**TSSK1B Testis specific serine kinase 1B in Sus scrofa**

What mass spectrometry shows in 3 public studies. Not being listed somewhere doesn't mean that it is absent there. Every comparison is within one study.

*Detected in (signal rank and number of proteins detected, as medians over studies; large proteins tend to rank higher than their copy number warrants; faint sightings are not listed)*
sperm; #310 of 1700 (1 study)
sperm; #370 of 1800 (1 study)
pancreatic ductal organoids; #3000 of 8300 (1 study)